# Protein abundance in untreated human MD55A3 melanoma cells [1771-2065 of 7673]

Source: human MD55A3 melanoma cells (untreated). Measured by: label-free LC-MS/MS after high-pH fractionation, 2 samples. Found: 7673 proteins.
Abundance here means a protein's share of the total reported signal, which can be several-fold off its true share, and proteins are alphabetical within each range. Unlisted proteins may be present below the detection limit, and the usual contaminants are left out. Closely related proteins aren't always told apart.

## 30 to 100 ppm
gene_name,protein_id
ACAA2,P42765
ACP1,P24666
ACTBL2,Q562R1
ACY1,Q03154
ADPRS,Q9NX46
AGPAT1,Q99943
AKT1S1,Q96B36
ALDH4A1,P30038
ANK3,Q12955
ANKRD17,O75179
AP1G1,O43747
AP2B1,P63010
AP3B1,O00203
ARHGAP1,Q07960
ARHGEF40,Q8TER5
ASAP3,Q8TDY4
ATAD1,Q8NBU5
ATG16L1,Q676U5
ATP5MG,O75964
ATXN2,A0A2R8YDM9
BLVRB,P30043
BSG,P35613
BST2,Q10589
C11orf98,E9PRG8
CAMK4,Q16566
CAMSAP2,Q08AD1
CC2D1A,Q6P1N0
CCDC12,Q8WUD4
CCDC6,Q16204
CCDC86,Q9H6F5
CCS,O14618
CDC42BPB,Q9Y5S2
CDK11A/CDK11B,Q9UQ88
CDK5,Q00535
CEBPB,P17676
CEP131,Q9UPN4
CIT,O14578
CMC1,Q7Z7K0
CNDP2,Q96KP4
CROCC,Q5TZA2
CSTF3,Q12996
CTCF,P49711
CYFIP1,Q7L576
DCAF8,Q5TAQ9
DCTN4,Q9UJW0
DDX50,Q9BQ39
DECR1,Q16698
DHX16,O60231
DIABLO,Q9NR28
DIAPH1,O60610
DIDO1,Q9BTC0
DNAJB4,Q9UDY4
DNAJC19,Q96DA6
DNAJC3,Q13217
DNASE2,O00115
DNM1L,O00429
DPYD,Q12882
EHBP1,Q8NDI1
EHBP1L1,Q8N3D4
EHD1,Q9H4M9
EIF3F,O00303
EIF3J,O75822
EIF4A2,Q14240
ELAC2,Q9BQ52
EMC1,Q8N766
ENOPH1,Q9UHY7
ERLIN2,O94905
EWSR1,Q01844
EXOSC2,Q13868
EXOSC5,Q9NQT4
EXOSC6,Q5RKV6
FAHD1,Q6P587
FERMT3,Q86UX7
FHL1,Q13642
FKBP2,P26885
FLOT2,Q14254
FRG1,Q14331
FTO,Q9C0B1
FXR2,P51116
GBE1,Q04446
GEMIN2,O14893
GEMIN5,Q8TEQ6
GFPT1,Q06210
GIPC1,O14908
GIT1,Q9Y2X7
GMDS,O60547
GNG2,P59768
GNL1,P36915
GPX7,Q96SL4
GRIPAP1,Q4V328
GRN,P28799
GSTK1,Q9Y2Q3
HBS1L,Q9Y450
HDDC2,Q7Z4H3
HIBCH,Q6NVY1
HLA-DRA,P01903
HLTF,Q14527
HMCN1,Q96RW7
HNRNPLL,Q8WVV9
HTATIP2,Q9BUP3
HYPK,Q9NX55
IGBP1,P78318
INF2,Q27J81
INPPL1,O15357
IPO4,Q8TEX9
ISY1,Q9ULR0
ITGA1,P56199
ITGA2,E7ESP4
KDM3B,Q7LBC6
KIF23,Q02241
KIF4A,O95239
KLC2,Q9H0B6
KRI1,Q8N9T8
LAMTOR1,Q6IAA8
LIMS1,P48059
LSM2,Q9Y333
LSM4,Q9Y4Z0
LSM7,Q9UK45
MACROD1,Q9BQ69
MAP4K4,O95819
MCCC1,Q96RQ3
MCTS1,Q9ULC4
ME1,P48163
MEPCE,Q7L2J0
MESD,Q14696
MORF4L1,B3KTM8
MPHOSPH10,O00566
MRPL18,Q9H0U6
MRPL24,Q96A35
MRPL3,P09001
MRPL38,Q96DV4
MRPL43,Q8N983
MRPL53,Q96EL3
MRPS26,Q9BYN8
MRPS28,Q9Y2Q9
MTCH2,Q9Y6C9
MTCL2,O94964
MTDH,Q86UE4
MYCBP,Q99417
NACC1,Q96RE7
NCKAP1,Q9Y2A7
NDC80,O14777
NDE1,Q9NXR1
NDUFB6,O95139
NDUFS7,O75251
NDUFS8,O00217
NDUFV2,P19404
NELFE,P18615
NFATC2,Q13469
NFKB1,P19838
NID1,P14543
NINL,Q9Y2I6
NIPSNAP2,O75323
NIT1,Q86X76
NKRF,O15226
NLN,Q9BYT8
NMD3,Q96D46
NOL10,Q9BSC4
NOL3,O60936
NOMO2/NOMO3,Q5JPE7
NOP16,Q9Y3C1
NPM3,O75607
NSA2,O95478
NSDHL,Q15738
NTMT1,Q9BV86
NUDCD2,Q8WVJ2
NVL,O15381
PAF1,Q8N7H5
PC,P11498
PCYT2,Q99447
PDE12,Q6L8Q7
PDS5A,Q29RF7
PDZD8,Q8NEN9
PEA15,Q15121
PEX11B,O96011
PFKFB3,Q16875
PHLDB1,Q86UU1
PHPT1,Q9NRX4
PIN4,Q9Y237
PITPNB,P48739
PKN2,Q16513
PLA2G4A,P47712
PLK1,P53350
PLXNB2,O15031
PNKP,Q96T60
PNO1,Q9NRX1
POLM,Q9NP87
POLR2C,P19387
POLR2L,P62875
POM121C,A8CG34
POP1,Q99575
PPM1F,P49593
PPP2R5D,Q14738
PQBP1,O60828
PRKACA,P17612
PRP4K,Q13523
PRRC1,Q96M27
PRRX1,P54821
PSMB10,P40306
PSMB2,P49721
PSMB9,P28065
PSMD12,O00232
PSMD13,Q9UNM6
PSME3IP1,Q9GZU8
PTPN12,Q05209
PTPN14,Q15678
QDPR,P09417
RAB14,P61106
RAI14,Q9P0K7
RBM22,Q9NW64
RBM7,J3KPD3
RELA,Q04206
RFC1,P35251
RFC3,P40938
RHOT2,Q8IXI1
RIN1,Q13671
RIOK2,Q9BVS4
RND3,P61587
RPRD1A,Q96P16
RPRD2,Q5VT52
RRP7A,Q9Y3A4
RRP8,O43159
RTCA,O00442
SAP18,O00422
SCO1,O75880
SDAD1,Q9NVU7
SDCBP,O00560
SEC61G,P60059
SEPTIN8,Q92599
SERF2,P84101
SHTN1,A0MZ66
SLAIN2,Q9P270
SLC20A1,Q8WUM9
SLC25A22,Q9H936
SLC7A5,Q01650
SMAD4,Q13485
SMARCD2,Q92925
SNAP23,O00161
SOD2,P04179
SPART,Q8N0X7
SPC24,Q8NBT2
STAMBP,O95630
STARD13,Q9Y3M8
STK10,O94804
STRN,O43815
STX12,Q86Y82
STX4,Q12846
SUGP2,Q8IX01
SYF2,O95926
TAF15,Q92804
TBCC,Q15814
TBRG4,Q969Z0
TBX2,Q13207
TFAM,Q00059
THOC1,Q96FV9
THYN1,Q9P016
TIMM8A,O60220
TJAP1,Q5JTD0
TJP1,Q07157
TKFC,Q3LXA3
TMA16,Q96EY4
TMED9,Q9BVK6
TNPO1,Q92973
TONSL,Q96HA7
TOP2B,Q02880
TP53BP1,Q12888
TRIP11,Q15643
TRRAP,Q9Y4A5
TSFM,P43897
TSG101,Q99816
TSR1,Q2NL82
TTC1,Q99614
TTC4,O95801
UBE2C,O00762
UBE2K,P61086
UBE2O,Q9C0C9
UBE2S,Q16763
UBE4B,O95155
UNC119B,A6NIH7
UNC45A,Q9H3U1
UQCRB,P14927
UQCRFS1/UQCRFS1P1,P47985
UROD,P06132
UTP3,Q9NQZ2
VAPB,O95292
WASL,O00401
WIPF1,O43516
WIZ,M0QXA7
XAB2,Q9HCS7
XPO5,Q9HAV4
YTHDC1,Q96MU7
YY1,P25490
ZC3H18,Q86VM9
ZC3H7A,Q8IWR0
ZNF787,Q6DD87